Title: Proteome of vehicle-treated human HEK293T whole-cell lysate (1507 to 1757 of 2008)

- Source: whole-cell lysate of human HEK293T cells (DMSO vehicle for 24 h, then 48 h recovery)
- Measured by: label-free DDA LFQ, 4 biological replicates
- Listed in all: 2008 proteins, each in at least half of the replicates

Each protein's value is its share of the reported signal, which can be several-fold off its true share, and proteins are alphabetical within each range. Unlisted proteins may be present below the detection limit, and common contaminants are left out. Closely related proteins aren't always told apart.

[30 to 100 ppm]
gene	protein id	protein
AP2A2	O94973	AP-2 complex subunit alpha-2
CALD1	Q05682	Caldesmon
COPS4	Q9BT78	COP9 signalosome complex subunit 4
COPS5	Q92905	COP9 signalosome complex subunit 5
CPT2	P23786	Carnitine O-palmitoyltransferase 2, mitochondrial
DAP3	P51398	Small ribosomal subunit protein mS29
DDX52	Q9Y2R4	Probable ATP-dependent RNA helicase DDX52
GNAI3	P08754	Guanine nucleotide-binding protein G(i) subunit alpha-3
HAX1	O00165	HCLS1-associated protein X-1
ILVBL	A1L0T0	2-hydroxyacyl-CoA lyase 2
LAMTOR1	Q6IAA8	Ragulator complex protein LAMTOR1
MRPL48	Q96GC5	Large ribosomal subunit protein mL48
NRAS	P01111	GTPase NRas
NUP62	P37198	Nuclear pore glycoprotein p62
OSBP	P22059	Oxysterol-binding protein 1
PGM3	O95394	Phosphoacetylglucosamine mutase
PPHLN1	Q8NEY8	Periphilin-1
SGTA	O43765	Small glutamine-rich tetratricopeptide repeat-containing protein alpha
SOAT1	P35610	Sterol O-acyltransferase 1
SREK1	Q8WXA9	Splicing regulatory glutamine/lysine-rich protein 1
TMEM256	Q8N2U0	Transmembrane protein 256

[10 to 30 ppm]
symbol	accession	protein name
AATF	Q9NY61	Protein AATF
ABCB7	O75027	Iron-sulfur clusters transporter ABCB7, mitochondrial
ABI1	Q8IZP0	Abl interactor 1
ACAA1	P09110	3-ketoacyl-CoA thiolase, peroxisomal
ACAD9	Q9H845	Complex I assembly factor ACAD9, mitochondrial
ADNP	Q9H2P0	Activity-dependent neuroprotector homeobox protein
ADRM1	Q16186	Proteasomal ubiquitin receptor ADRM1
AKAP12	Q02952	A-kinase anchor protein 12
ALDH1L2	Q3SY69	Mitochondrial 10-formyltetrahydrofolate dehydrogenase
ALKBH5	Q6P6C2	RNA demethylase ALKBH5
AP1M1	Q9BXS5	AP-1 complex subunit mu-1
APEH	P13798	Acylamino-acid-releasing enzyme
ARF5	P84085	ADP-ribosylation factor 5
ARL1	P40616	ADP-ribosylation factor-like protein 1
ARL3	P36405	ADP-ribosylation factor-like protein 3
ARMT1	Q9H993	Damage-control phosphatase ARMT1
ATG3	Q9NT62	Ubiquitin-like-conjugating enzyme ATG3
ATXN10	Q9UBB4	Ataxin-10
BAX	Q07812	Apoptosis regulator BAX
BCS1L	Q9Y276	Mitochondrial chaperone BCS1
BYSL	Q13895	Bystin
BZW2	Q9Y6E2	eIF5-mimic protein 1
CD2BP2	O95400	CD2 antigen cytoplasmic tail-binding protein 2
CD81	P60033	CD81 antigen
CDC73	Q6P1J9	Parafibromin
CDK5	Q00535	Cyclin-dependent kinase 5
CHAF1B	Q13112	Chromatin assembly factor 1 subunit B
CHAMP1	Q96JM3	Chromosome alignment-maintaining phosphoprotein 1
CMAS	Q8NFW8	N-acylneuraminate cytidylyltransferase
COPG2	Q9UBF2	Coatomer subunit gamma-2
COPS6	Q7L5N1	COP9 signalosome complex subunit 6
COPS8	Q99627	COP9 signalosome complex subunit 8
COQ8A	Q8NI60	Atypical kinase COQ8A, mitochondrial
CPSF1	Q10570	Cleavage and polyadenylation specificity factor subunit 1
CPSF3	Q9UKF6	Cleavage and polyadenylation specificity factor subunit 3
CRK	P46108	Adapter molecule crk
CSRP2	Q16527	Cysteine and glycine-rich protein 2
CTCF	P49711	Transcriptional repressor CTCF
CTH	P32929	Cystathionine gamma-lyase
CYFIP1	Q7L576	Cytoplasmic FMR1-interacting protein 1
CYRIB	Q9NUQ9	CYFIP-related Rac1 interactor B
DBT	P11182	Lipoamide acyltransferase component of branched-chain alpha-keto acid dehydrogenase complex, mitochondrial
DDRGK1	Q96HY6	DDRGK domain-containing protein 1
DDX41	Q9UJV9	Probable ATP-dependent RNA helicase DDX41
DECR1	Q16698	2,4-dienoyl-CoA reductase [(3E)-enoyl-CoA-producing], mitochondrial
DHRS7B	Q6IAN0	Dehydrogenase/reductase SDR family member 7B
DIAPH1	O60610	Protein diaphanous homolog 1
DNAJC11	Q9NVH1	DnaJ homolog subfamily C member 11
DSTN	P60981	Destrin
ECPAS	Q5VYK3	Proteasome adapter and scaffold protein ECM29
EIF1B	O60739	Eukaryotic translation initiation factor 1b
EIF2AK2	P19525	Interferon-induced, double-stranded RNA-activated protein kinase
EIF2B1	Q14232	Translation initiation factor eIF2B subunit alpha
EXOSC5	Q9NQT4	Exosome complex component RRP46
FAH	P16930	Fumarylacetoacetase
FAM98B	Q52LJ0	Protein FAM98B
FECH	P22830	Ferrochelatase, mitochondrial
FLII	Q13045	Protein flightless-1 homolog
FLOT1	O75955	Flotillin-1
GAA	P10253	Lysosomal alpha-glucosidase
GABARAPL2	P60520	Gamma-aminobutyric acid receptor-associated protein-like 2
GFPT1	Q06210	Glutamine--fructose-6-phosphate aminotransferase [isomerizing] 1
GLUL	P15104	Glutamine synthetase
GPATCH4	Q5T3I0	G patch domain-containing protein 4
GPD2	P43304	Glycerol-3-phosphate dehydrogenase, mitochondrial
GSTM2	P28161	Glutathione S-transferase Mu 2
GTF2F1	P35269	General transcription factor IIF subunit 1
GTF3C1	Q12789	General transcription factor 3C polypeptide 1
GTF3C5	Q9Y5Q8	General transcription factor 3C polypeptide 5
HBS1L	Q9Y450	HBS1-like protein
HDGFL3	Q9Y3E1	Hepatoma-derived growth factor-related protein 3
HEATR3	Q7Z4Q2	HEAT repeat-containing protein 3
HEXA	P06865	Beta-hexosaminidase subunit alpha
HINT2	Q9BX68	Adenosine 5'-monophosphoramidase HINT2
HTRA2	O43464	Serine protease HTRA2, mitochondrial
ILKAP	Q9H0C8	Integrin-linked kinase-associated serine/threonine phosphatase 2C
IWS1	Q96ST2	Protein IWS1 homolog
KCTD12	Q96CX2	BTB/POZ domain-containing protein KCTD12
KPNA4	O00629	Importin subunit alpha-3
KRI1	Q8N9T8	Protein KRI1 homolog
L2HGDH	Q9H9P8	L-2-hydroxyglutarate dehydrogenase, mitochondrial
LARP4B	Q92615	La-related protein 4B
LAS1L	Q9Y4W2	Ribosomal biogenesis protein LAS1L
LRPAP1	P30533	Alpha-2-macroglobulin receptor-associated protein
LRRC40	Q9H9A6	Leucine-rich repeat-containing protein 40
LSM12	Q3MHD2	Protein LSM12
LSM14A	Q8ND56	Protein LSM14 homolog A
LSM5	Q9Y4Y9	U6 snRNA-associated Sm-like protein LSm5
LUC7L	Q9NQ29	Putative RNA-binding protein Luc7-like 1
LYPLA1	O75608	Acyl-protein thioesterase 1
MAGED2	Q9UNF1	Melanoma-associated antigen D2
MAPRE2	Q15555	Microtubule-associated protein RP/EB family member 2
MBD3	O95983	Methyl-CpG-binding domain protein 3
MBNL1	Q9NR56	Muscleblind-like protein 1
MDN1	Q9NU22	Midasin
MESD	Q14696	LRP chaperone MESD
MGST3	O14880	Glutathione S-transferase 3, mitochondrial
MMS19	Q96T76	MMS19 nucleotide excision repair protein homolog
MMTAG2	Q9BU76	Multiple myeloma tumor-associated protein 2
MOV10	Q9HCE1	Helicase MOV-10
MPDU1	O75352	Mannose-P-dolichol utilization defect 1 protein
MRM3	Q9HC36	rRNA methyltransferase 3, mitochondrial
MRPL12	P52815	Large ribosomal subunit protein bL12m
MRPL14	Q6P1L8	Large ribosomal subunit protein uL14m
MRPL2	Q5T653	Large ribosomal subunit protein uL2m
MRPL21	Q7Z2W9	Large ribosomal subunit protein bL21m
MRPL38	Q96DV4	Large ribosomal subunit protein mL38
MRPL39	Q9NYK5	Large ribosomal subunit protein mL39
MRPL4	Q9BYD3	Large ribosomal subunit protein uL4m
MRPL47	Q9HD33	Large ribosomal subunit protein uL29m
MRPL55	Q7Z7F7	Large ribosomal subunit protein mL55
MRPS14	O60783	Small ribosomal subunit protein uS14m
MRPS16	Q9Y3D3	Small ribosomal subunit protein bS16m
MRPS23	Q9Y3D9	Small ribosomal subunit protein mS23
MRPS9	P82933	Small ribosomal subunit protein uS9m
MTARC1	Q5VT66	Mitochondrial amidoxime-reducing component 1
MTX1	Q13505	Metaxin-1
MTX2	O75431	Metaxin-2
NAE1	Q13564	NEDD8-activating enzyme E1 regulatory subunit
NCBP1	Q09161	Nuclear cap-binding protein subunit 1
NDUFA5	Q16718	NADH dehydrogenase [ubiquinone] 1 alpha subcomplex subunit 5
NDUFB3	O43676	NADH dehydrogenase [ubiquinone] 1 beta subcomplex subunit 3
NDUFB5	O43674	NADH dehydrogenase [ubiquinone] 1 beta subcomplex subunit 5, mitochondrial
NDUFV2	P19404	NADH dehydrogenase [ubiquinone] flavoprotein 2, mitochondrial
NFS1	Q9Y697	Cysteine desulfurase
NFU1	Q9UMS0	NFU1 iron-sulfur cluster scaffold homolog, mitochondrial
NHLRC2	Q8NBF2	NHL repeat-containing protein 2
NIF3L1	Q9GZT8	NIF3-like protein 1
NIPSNAP2	O75323	Protein NipSnap homolog 2
NIPSNAP3A	Q9UFN0	Protein NipSnap homolog 3A
NOL10	Q9BSC4	Nucleolar protein 10
NOL11	Q9H8H0	Nucleolar protein 11
NOL7	Q9UMY1	U3 small nucleolar RNA-associated protein NOL7
NPTN	Q9Y639	Neuroplastin
NUCB2	P80303	Nucleobindin-2
NUP107	P57740	Nuclear pore complex protein Nup107
NUP43	Q8NFH3	Nucleoporin Nup43
NVL	O15381	Nuclear valosin-containing protein-like
OCIAD1	Q9NX40	OCIA domain-containing protein 1
OGA	O60502	Protein O-GlcNAcase
PACSIN2	Q9UNF0	Protein kinase C and casein kinase substrate in neurons protein 2
PAF1	Q8N7H5	RNA polymerase II-associated factor 1 homolog
PBDC1	Q9BVG4	Protein PBDC1
PC	P11498	Pyruvate carboxylase, mitochondrial
PDCD2L	Q9BRP1	Programmed cell death protein 2-like
PDS5A	Q29RF7	Sister chromatid cohesion protein PDS5 homolog A
PDS5B	Q9NTI5	Sister chromatid cohesion protein PDS5 homolog B
PGLS	O95336	6-phosphogluconolactonase
PICALM	Q13492	Phosphatidylinositol-binding clathrin assembly protein
PKN2	Q16513	Serine/threonine-protein kinase N2
PLOD1	Q02809	Procollagen-lysine,2-oxoglutarate 5-dioxygenase 1
PLPBP	O94903	Pyridoxal phosphate homeostasis protein
POLD1	P28340	DNA polymerase delta catalytic subunit
POLE3	Q9NRF9	DNA polymerase epsilon subunit 3
POLR2C	P19387	DNA-directed RNA polymerase II subunit RPB3
POLR2H	P52434	DNA-directed RNA polymerases I, II, and III subunit RPABC3
PPM1F	P49593	Protein phosphatase 1F
PPP1R10	Q96QC0	Serine/threonine-protein phosphatase 1 regulatory subunit 10
PREB	Q9HCU5	Guanine nucleotide-exchange factor SEC12
PRKAR1A	P10644	cAMP-dependent protein kinase type I-alpha regulatory subunit
PRPF38A	Q8NAV1	Pre-mRNA-splicing factor 38A
PRPSAP1	Q14558	Phosphoribosyl pyrophosphate synthase-associated protein 1
PSPH	P78330	Phosphoserine phosphatase
PTPN1	P18031	Tyrosine-protein phosphatase non-receptor type 1
PTPN11	Q06124	Tyrosine-protein phosphatase non-receptor type 11
PUM3	Q15397	Pumilio homolog 3
RAB13	P51153	Ras-related protein Rab-13
RAB18	Q9NP72	Ras-related protein Rab-18
RAC3	P60763	Ras-related C3 botulinum toxin substrate 3
RECQL	P46063	ATP-dependent DNA helicase Q1
RFC5	P40937	Replication factor C subunit 5
RHOT2	Q8IXI1	Mitochondrial Rho GTPase 2
RIF1	Q5UIP0	Telomere-associated protein RIF1
RNH1	P13489	Ribonuclease inhibitor
RPE	Q96AT9	Ribulose-phosphate 3-epimerase
RPL37	P61927	Large ribosomal subunit protein eL37
RPL7L1	Q6DKI1	Ribosomal protein uL30-like
RRP8	O43159	Ribosomal RNA-processing protein 8
RSL24D1	Q9UHA3	Probable ribosome biogenesis protein RLP24
RTCA	O00442	RNA 3'-terminal phosphate cyclase
SCARB2	Q14108	Lysosome membrane protein 2
SCCPDH	Q8NBX0	Saccharopine dehydrogenase-like oxidoreductase
SCRN1	Q12765	Secernin-1
SDR39U1	Q9NRG7	Epimerase family protein SDR39U1
SEC23B	Q15437	Protein transport protein Sec23B
SENP3	Q9H4L4	Sentrin-specific protease 3
SH3BGRL	O75368	Adapter SH3BGRL
SIGMAR1	Q99720	Sigma non-opioid intracellular receptor 1
SMARCE1	Q969G3	SWI/SNF-related matrix-associated actin-dependent regulator of chromatin subfamily E member 1
SMS	P52788	Spermine synthase
SNX6	Q9UNH7	Sorting nexin-6
SPAG9	O60271	C-Jun-amino-terminal kinase-interacting protein 4
SPR	P35270	Sepiapterin reductase
SRI	P30626	Sorcin
STAG2	Q8N3U4	Cohesin subunit SA-2
STK26/STK25/STK24	Q9P289	Serine/threonine-protein kinase 26
SUGP2	Q8IX01	SURP and G-patch domain-containing protein 2
SUPT6H	Q7KZ85	Transcription elongation factor SPT6
SUPV3L1	Q8IYB8	ATP-dependent RNA helicase SUPV3L1, mitochondrial
SYAP1	Q96A49	Synapse-associated protein 1
TBRG4	Q969Z0	FAST kinase domain-containing protein 4
TERF2IP	Q9NYB0	Telomeric repeat-binding factor 2-interacting protein 1
TEX10	Q9NXF1	Testis-expressed protein 10
THOC5	Q13769	THO complex subunit 5
THOP1	P52888	Thimet oligopeptidase
TJP1	Q07157	Tight junction protein 1
TM9SF3	Q9HD45	Transmembrane 9 superfamily member 3
TMCO1	Q9UM00	Calcium load-activated calcium channel
TMED7	Q9Y3B3	Transmembrane emp24 domain-containing protein 7
TMEM14C	Q9P0S9	Transmembrane protein 14C
TUBA1A	Q71U36	Tubulin alpha-1A chain
TYMS	P04818	Thymidylate synthase
UBA5	Q9GZZ9	Ubiquitin-like modifier-activating enzyme 5
UBA6	A0AVT1	Ubiquitin-like modifier-activating enzyme 6
UBE2V2	Q15819	Ubiquitin-conjugating enzyme E2 variant 2
UBQLN4	Q9NRR5	Ubiquilin-4
UBXN4	Q92575	UBX domain-containing protein 4
UCK2	Q9BZX2	Uridine-cytidine kinase 2
UFD1	Q92890	Ubiquitin recognition factor in ER-associated degradation protein 1
UGP2	Q16851	UTP--glucose-1-phosphate uridylyltransferase
VBP1	P61758	Prefoldin subunit 3
VPS4A	Q9UN37	Vacuolar protein sorting-associated protein 4A
WDR3	Q9UNX4	WD repeat-containing protein 3
WDR33	Q9C0J8	pre-mRNA 3' end processing protein WDR33
WDR75	Q8IWA0	WD repeat-containing protein 75
XPO5	Q9HAV4	Exportin-5
XRN1	Q8IZH2	5'-3' exoribonuclease 1
YME1L1	Q96TA2	ATP-dependent zinc metalloprotease YME1L1
YTHDF3	Q7Z739	YTH domain-containing family protein 3
ZNF638	Q14966	Zinc finger protein 638